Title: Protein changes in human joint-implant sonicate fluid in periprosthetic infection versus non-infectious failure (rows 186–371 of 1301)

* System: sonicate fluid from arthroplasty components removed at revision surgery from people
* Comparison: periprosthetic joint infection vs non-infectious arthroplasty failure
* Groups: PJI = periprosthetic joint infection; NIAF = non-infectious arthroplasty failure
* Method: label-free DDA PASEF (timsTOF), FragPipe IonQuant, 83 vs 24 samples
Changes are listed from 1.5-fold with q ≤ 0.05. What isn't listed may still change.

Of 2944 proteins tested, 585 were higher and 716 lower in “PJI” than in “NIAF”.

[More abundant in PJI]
* Polyunsaturated fatty acid 5-lipoxygenase (ALOX5) | 4.9×, 81/83 agree
* Tyrosine-protein kinase SYK (SYK) | 4.8×, 75/82 agree
* Beta-arrestin-2 (ARRB2) | 4.8×, 77/81 agree
* Rho guanine nucleotide exchange factor 1 (ARHGEF1) | 4.8×, 66/73 agree
* Rho GTPase-activating protein 4 (ARHGAP4) | 4.8×, 71/73 agree
* Antiviral innate immune response receptor RIG-I (RIGI) | 4.7×, 50/51 agree
* N-myc-interactor (NMI) | 4.6×, 59/59 agree
* Ras-related protein Rab-3D (RAB3D) | 4.5×, 72/75 agree
* Ankyrin repeat domain-containing protein 13A (ANKRD13A) | 4.5×, 62/64 agree
* Delta(14)-sterol reductase LBR (LBR) | 4.5×, 83/83 agree
* Arachidonate 5-lipoxygenase-activating protein (ALOX5AP) | 4.4×, 76/81 agree
* Glucose-6-phosphate 1-dehydrogenase (G6PD) | 4.4×, 83/83 agree
* Tripeptidyl-peptidase 2 (TPP2) | 4.4×, 68/80 agree
* Tyrosine-protein kinase BTK (BTK) | 4.4×, 58/62 agree
* Septin-5 (SEPTIN5) | 4.4×, 61/63 agree
* Tumor necrosis factor alpha-induced protein 8-like protein 2 (TNFAIP8L2) | 4.4×, 76/78 agree
* Resistin (RETN) | 4.3×, 72/82 agree
* Arf-GAP with Rho-GAP domain, ANK repeat and PH domain-containing protein 1 (ARAP1) | 4.3×, 69/77 agree
* Rho GTPase-activating protein 45 (ARHGAP45) | 4.2×, 77/81 agree
* Large ribosomal subunit protein uL3m (MRPL3) | 4.2×, 13/14 agree
* Dedicator of cytokinesis protein 2 (DOCK2) | 4.1×, 75/81 agree
* FHF complex subunit HOOK interacting protein 2A (FHIP2A) | 4.1×, 45/45 agree
* Glutamate--cysteine ligase regulatory subunit (GCLM) | 4.1×, 79/82 agree
* Beta-adrenergic receptor kinase 1 (GRK2) | 4.1×, 74/80 agree
* CD177 antigen (CD177) | 4.1×, 64/67 agree
* E3 ubiquitin-protein ligase TRIM21 (TRIM21) | 4.1×, 67/70 agree
* Rab3 GTPase-activating protein catalytic subunit (RAB3GAP1) | 4.1×, 42/44 agree
* Flap endonuclease 1 (FEN1) | 4×, 77/78 agree
* Mitogen-activated protein kinase 14 (MAPK14) | 4×, 77/82 agree
* Serine/threonine-protein phosphatase 4 regulatory subunit 1 (PPP4R1) | 4×, 61/61 agree
* Formin-like protein 1 (FMNL1) | 4×, 80/83 agree
* Glycogenin-1 (GYG1) | 4×, 80/82 agree
* BCL2/adenovirus E1B 19 kDa protein-interacting protein 2 (BNIP2) | 4×, 56/61 agree
* Choline transporter-like protein 2 (SLC44A2) | 3.9×, 57/60 agree
* Phosphatidylinositol 3-kinase regulatory subunit alpha (PIK3R1) | 3.9×, 57/58 agree
* Tyrosine-protein kinase HCK (HCK) | 3.9×, 79/82 agree
* Copine-3 (CPNE3) | 3.9×, 81/83 agree
* NEDD8-conjugating enzyme Ubc12 (UBE2M) | 3.8×, 69/73 agree
* GTP-binding protein 1 (GTPBP1) | 3.8×, 64/68 agree
* Signal-induced proliferation-associated protein 1 (SIPA1) | 3.8×, 49/50 agree
* Sorting nexin-27 (SNX27) | 3.8×, 64/74 agree
* Protein THEMIS2 (THEMIS2) | 3.8×, 69/78 agree
* Ras-related protein Rab-21 (RAB21) | 3.8×, 81/82 agree
* Cytokine-like nuclear factor N-PAC (GLYR1) | 3.8×, 58/64 agree
* Thymocyte nuclear protein 1 (THYN1) | 3.7×, 58/60 agree
* Interferon-stimulated gene 20 kDa protein (ISG20) | 3.7×, 67/67 agree
* Glutathione S-transferase LANCL1 (LANCL1) | 3.7×, 67/70 agree
* Ras-related protein Rab-4B (RAB4B) | 3.7×, 40/43 agree
* Dedicator of cytokinesis protein 8 (DOCK8) | 3.7×, 75/81 agree
* C-reactive protein (CRP) | 3.7×, 78/83 agree
* fMet-Leu-Phe receptor (FPR1) | 3.6×, 76/77 agree
* Costars family protein ABRACL (ABRACL) | 3.6×, 58/60 agree
* High mobility group protein B2 (HMGB2) | 3.6×, 80/83 agree
* Matrix metalloproteinase-25 (MMP25) | 3.6×, 51/52 agree
* Galectin-10 (CLC) | 3.6×, 78/80 agree
* Coatomer subunit gamma-2 (COPG2) | 3.6×, 56/59 agree
* Tyrosine-protein kinase BAZ1B (BAZ1B) | 3.6×, 47/62 agree
* Hexokinase-3 (HK3) | 3.6×, 82/83 agree
* Phosphoribosyl pyrophosphate synthase-associated protein 1 (PRPSAP1) | 3.5×, 74/80 agree
* Glutaredoxin-1 (GLRX) | 3.5×, 71/75 agree
* Glycogen phosphorylase, liver form (PYGL) | 3.5×, 81/83 agree
* Rab11 family-interacting protein 1 (RAB11FIP1) | 3.5×, 50/60 agree
* Serine/threonine-protein phosphatase 6 regulatory ankyrin repeat subunit B (ANKRD44) | 3.5×, 55/57 agree
* Copine-2 (CPNE2) | 3.5×, 69/75 agree
* Tyrosine-protein kinase Lyn (LYN) | 3.4×, 61/66 agree
* Rho GTPase-activating protein 25 (ARHGAP25) | 3.4×, 78/82 agree
* Protein argonaute-2 (AGO2) | 3.4×, 66/73 agree
* Pro-interleukin-16 (IL16) | 3.4×, 71/74 agree
* Phospholipase B-like 1 (PLBD1) | 3.4×, 78/82 agree
* MAP kinase-activated protein kinase 3 (MAPKAPK3) | 3.4×, 61/64 agree
* Tubulin--tyrosine ligase-like protein 12 (TTLL12) | 3.3×, 76/81 agree
* Engulfment and cell motility protein 1 (ELMO1) | 3.3×, 69/77 agree
* [F-actin]-monooxygenase MICAL1 (MICAL1) | 3.3×, 73/79 agree
* Paraspeckle component 1 (PSPC1) | 3.3×, 63/70 agree
* Peptidyl-prolyl cis-trans isomerase FKBP5 (FKBP5) | 3.3×, 71/79 agree
* Adenylosuccinate synthetase isozyme 2 (ADSS2) | 3.3×, 77/80 agree
* Ubiquitin-like modifier-activating enzyme 6 (UBA6) | 3.3×, 61/74 agree
* Vacuolar protein-sorting-associated protein 25 (VPS25) | 3.3×, 61/68 agree
* Caspase-1 (CASP1) | 3.2×, 70/75 agree
* Myeloid differentiation primary response protein MyD88 (MYD88) | 3.2×, 49/51 agree
* Marginal zone B- and B1-cell-specific protein (MZB1) | 3.2×, 50/53 agree
* E3 ubiquitin-protein ligase RNF14 (RNF14) | 3.2×, 42/43 agree
* NADPH oxidase 2 (CYBB) | 3.2×, 79/83 agree
* Platelet basic protein (PPBP) | 3.2×, 53/65 agree
* Fibroleukin (FGL2) | 3.2×, 54/57 agree
* Triokinase/FMN cyclase (TKFC) | 3.2×, 79/82 agree
* Integrin alpha-M (ITGAM) | 3.2×, 82/83 agree
* Platelet-activating factor acetylhydrolase IB subunit alpha1 (PAFAH1B3) | 3.2×, 81/82 agree
* Matrix metalloproteinase-9 (MMP9) | 3.1×, 83/83 agree
* Testin (TES) | 3.1×, 66/71 agree
* Caspase-8 (CASP8) | 3.1×, 51/55 agree
* Mitochondrial peptide methionine sulfoxide reductase (MSRA) | 3.1×, 75/81 agree
* Flotillin-1 (FLOT1) | 3.1×, 78/83 agree

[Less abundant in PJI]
* Chondroadherin (CHAD) | 3.4×, 40/50 agree
* Shootin-1 (SHTN1) | 3.4×, 8/8 agree
* Leucine-rich repeat-containing protein 59 (LRRC59) | 3.4×, 68/68 agree
* Collagen alpha-3(VI) chain (COL6A3) | 3.4×, 80/83 agree
* Prenylcysteine oxidase 1 (PCYOX1) | 3.4×, 65/72 agree
* 2-oxoglutarate dehydrogenase complex component E1 (OGDH) | 3.4×, 64/68 agree
* Laminin subunit alpha-4 (LAMA4) | 3.4×, 48/55 agree
* Fibronectin (FN1) | 3.3×, 77/83 agree
* Alpha-2-macroglobulin receptor-associated protein (LRPAP1) | 3.3×, 51/51 agree
* Lysophosphatidylserine lipase ABHD12 (ABHD12) | 3.3×, 24/29 agree
* ATP-dependent 6-phosphofructokinase, platelet type (PFKP) | 3.3×, 70/74 agree
* Integrin beta-5 (ITGB5) | 3.3×, 27/28 agree
* Transmembrane glycoprotein NMB (GPNMB) | 3.3×, 78/82 agree
* Thrombospondin-4 (THBS4) | 3.3×, 47/55 agree
* Kinectin (KTN1) | 3.3×, 49/55 agree
* Unconventional myosin-Id (MYO1D) | 3.3×, 38/41 agree
* CD276 antigen (CD276) | 3.3×, 22/25 agree
* Aldehyde dehydrogenase X, mitochondrial (ALDH1B1) | 3.3×, 24/26 agree
* Transcription factor BTF3 (BTF3) | 3.3×, 55/56 agree
* Cysteine-rich protein 1 (CRIP1) | 3.2×, 53/59 agree
* Cathepsin D (CTSD) | 3.2×, 83/83 agree
* Extended synaptotagmin-2 (ESYT2) | 3.2×, 57/60 agree
* Protein S100-A10 (S100A10) | 3.2×, 82/82 agree
* 3 beta-hydroxysteroid dehydrogenase type 7 (HSD3B7) | 3.2×, 11/11 agree
* Transforming growth factor-beta-induced protein ig-h3 (TGFBI) | 3.2×, 80/83 agree
* 2,4-dienoyl-CoA reductase [(3E)-enoyl-CoA-producing], mitochondrial (DECR1) | 3.2×, 72/74 agree
* Aconitate hydratase, mitochondrial (ACO2) | 3.2×, 79/82 agree
* Tubulin beta-6 chain (TUBB6) | 3.2×, 63/70 agree
* Plexin-B2 (PLXNB2) | 3.2×, 19/21 agree
* Calpain-2 catalytic subunit (CAPN2) | 3.2×, 70/71 agree
* Hyaluronan and proteoglycan link protein 1 (HAPLN1) | 3.2×, 34/36 agree
* Leucine-rich repeat flightless-interacting protein 1 (LRRFIP1) | 3.2×, 52/57 agree
* Integrin beta-1 (ITGB1) | 3.2×, 67/72 agree
* EMILIN-1 (EMILIN1) | 3.1×, 46/57 agree
* Mitochondrial import receptor subunit TOM70 (TOMM70) | 3.1×, 27/28 agree
* Membrane-associated progesterone receptor component 1 (PGRMC1) | 3.1×, 46/47 agree
* Aldo-keto reductase family 1 member B1 (AKR1B1) | 3.1×, 63/69 agree
* Latent-transforming growth factor beta-binding protein 1 (LTBP1) | 3.1×, 47/49 agree
* Hydroxymethylglutaryl-CoA lyase, mitochondrial (HMGCL) | 3×, 19/20 agree
* Dynamin-like GTPase OPA1, mitochondrial (OPA1) | 3×, 34/37 agree
* HLA class II histocompatibility antigen, DRB1 beta chain (HLA-DRB1) | 3×, 71/72 agree
* Pyruvate dehydrogenase E1 component subunit beta, mitochondrial (PDHB) | 3×, 72/76 agree
* Glutathione S-transferase kappa 1 (GSTK1) | 3×, 69/73 agree
* Hydroxyacyl-coenzyme A dehydrogenase, mitochondrial (HADH) | 3×, 69/74 agree
* Nucleoprotein TPR (TPR) | 3×, 67/76 agree
* Palladin (PALLD) | 3×, 25/27 agree
* SERPINE1 mRNA-binding protein 1 (SERBP1) | 3×, 65/71 agree
* Acetyl-CoA acetyltransferase, mitochondrial (ACAT1) | 3×, 78/82 agree
* Asporin (ASPN) | 3×, 70/76 agree
* Acyl-coenzyme A thioesterase 1 (ACOT1) | 3×, 28/32 agree
* PAT complex subunit CCDC47 (CCDC47) | 3×, 38/39 agree
* Carnitine O-palmitoyltransferase 2, mitochondrial (CPT2) | 3×, 67/69 agree
* Beta-hexosaminidase subunit alpha (HEXA) | 3×, 30/32 agree
* Dihydrolipoyl dehydrogenase, mitochondrial (DLD) | 3×, 71/73 agree
* Procollagen-lysine,2-oxoglutarate 5-dioxygenase 1 (PLOD1) | 3×, 71/74 agree
* Ras-related protein R-Ras (RRAS) | 3×, 40/44 agree
* GTP:AMP phosphotransferase AK3, mitochondrial (AK3) | 3×, 32/35 agree
* Large ribosomal subunit protein uL2 (RPL8) | 3×, 73/82 agree
* Cytoplasmic aconitate hydratase (ACO1) | 3×, 61/71 agree
* Fermitin family homolog 2 (FERMT2) | 3×, 63/66 agree
* Succinate dehydrogenase [ubiquinone] flavoprotein subunit, mitochondrial (SDHA) | 3×, 68/77 agree
* Fumarate hydratase, mitochondrial (FH) | 3×, 69/75 agree
* Protein VAC14 homolog (VAC14) | 3×, 61/65 agree
* Epoxide hydrolase 1 (EPHX1) | 3×, 77/82 agree
* Peptidyl-prolyl cis-trans isomerase FKBP10 (FKBP10) | 3×, 40/48 agree
* NADH-cytochrome b5 reductase 1 (CYB5R1) | 2.9×, 60/65 agree
* Dipeptidyl peptidase 2 (DPP7) | 2.9×, 41/45 agree
* Cathepsin B (CTSB) | 2.9×, 81/83 agree
* Tensin-3 (TNS3) | 2.9×, 37/39 agree
* ER membrane protein complex subunit 1 (EMC1) | 2.9×, 20/23 agree
* Lumican (LUM) | 2.9×, 82/83 agree
* Apoptosis-inducing factor 1, mitochondrial (AIFM1) | 2.9×, 50/52 agree
* Microtubule-associated protein 4 (MAP4) | 2.9×, 34/34 agree
* Adipocyte enhancer-binding protein 1 (AEBP1) | 2.9×, 66/74 agree
* Poly [ADP-ribose] polymerase 1 (PARP1) | 2.9×, 33/41 agree
* WASH complex subunit 2C (WASHC2C) | 2.9×, 16/19 agree
* Heat shock protein 75 kDa, mitochondrial (TRAP1) | 2.9×, 33/35 agree
* Biglycan (BGN) | 2.9×, 77/83 agree
* Collagen alpha-1(XII) chain (COL12A1) | 2.9×, 62/81 agree
* DDRGK domain-containing protein 1 (DDRGK1) | 2.9×, 14/17 agree
* AP-2 complex subunit alpha-2 (AP2A2) | 2.9×, 75/76 agree
* 3-ketoacyl-CoA thiolase, mitochondrial (ACAA2) | 2.9×, 71/75 agree
* ATP synthase F(1) complex subunit gamma, mitochondrial (ATP5F1C) | 2.9×, 76/78 agree
* Mitochondrial import receptor subunit TOM40 homolog (TOMM40) | 2.9×, 30/32 agree
* Kallistatin (SERPINA4) | 2.8×, 68/82 agree
* Dermatopontin (DPT) | 2.8×, 70/74 agree
* ADP/ATP translocase 3 (SLC25A6) | 2.8×, 73/76 agree
* Dihydropyrimidinase-related protein 3 (DPYSL3) | 2.8×, 65/71 agree
* Glutamate dehydrogenase 1, mitochondrial (GLUD1) | 2.8×, 81/81 agree
* N-acetylneuraminate lyase (NPL) | 2.8×, 41/48 agree
* Aspartate aminotransferase, mitochondrial (GOT2) | 2.8×, 65/68 agree
* EH domain-containing protein 2 (EHD2) | 2.8×, 57/68 agree
* Collagen alpha-1(XV) chain (COL15A1) | 2.8×, 64/75 agree